# Mouse serum metabolites after four weeks of low-dose carbon tetrachloride

Mice received intraperitoneal injections of 1% carbon tetrachloride (CCl4) in olive oil three times a week for four weeks and were compared with mice given olive oil alone. Serum was taken 24 hours after the last injection. CCl4 is turned into free radicals by liver CYP2E1, and repeated dosing causes hepatocyte death, inflammation and fibrosis.

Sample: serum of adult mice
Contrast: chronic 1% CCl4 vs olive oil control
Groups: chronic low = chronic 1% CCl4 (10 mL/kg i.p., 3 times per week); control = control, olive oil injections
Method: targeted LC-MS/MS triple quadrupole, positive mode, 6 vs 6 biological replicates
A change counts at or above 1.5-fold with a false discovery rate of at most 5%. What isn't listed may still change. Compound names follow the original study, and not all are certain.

Of 76 compounds compared, 18 were higher and 15 lower in “chronic low” than in “control”.

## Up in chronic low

| molecule | fold | same direction in |
| --- | --- | --- |
| Tryptamine | 19× | 6/6 |
| Kynurenine | 2.6× | 6/6 |
| Ornithine | 2.5× | 6/6 |
| Glutamic acid | 2.4× | 6/6 |
| Indole-3-propionic acid | 2.3× | 6/6 |
| trans-4-Hydroxyproline | 2.1× | 6/6 |
| Isoleucine | 2× | 6/6 |
| Indole-3-acetic acid | 1.9× | 6/6 |
| Leucine | 1.9× | 6/6 |
| Hippuric acid | 1.9× | 5/6 |
| Phenylalanine | 1.8× | 6/6 |
| Indolepyruvic acid | 1.8× | 6/6 |
| Daidzein | 1.7× | 6/6 |
| Betaine | 1.7× | 6/6 |
| Pyrogallol | 1.7× | 6/6 |
| Taurohyodeoxycholic acid | 1.7× | 6/6 |
| Biotin | 1.6× | 6/6 |
| Tryptophan | 1.5× | 6/6 |

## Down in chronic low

| compound | fold | same direction in |
| --- | --- | --- |
| Hypoxanthine | 35× | 6/6 |
| Inosine | 5.9× | 6/6 |
| Arginine | 4× | 6/6 |
| beta-Sitosterol | 3.2× | 6/6 |
| Uracil | 2.4× | 6/6 |
| Trimethylamine N-oxide | 2.3× | 6/6 |
| Stearic acid | 2.2× | 6/6 |
| Sphinganine | 2× | 6/6 |
| Cytidine | 1.9× | 6/6 |
| Dopamine | 1.9× | 6/6 |
| Taurine | 1.8× | 6/6 |
| Creatinine | 1.6× | 6/6 |
| 5-Methylcytidine | 1.6× | 6/6 |
| Pipecolic acid | 1.6× | 6/6 |
| Nicotinic acid | 1.5× | 6/6 |

Arginine falls while ornithine and glutamate rise, consistent with arginase released from injured hepatocytes. Kynurenine and several indole metabolites of tryptophan increase. Tryptamine is close to the detection limit in controls, so its fold change is imprecise.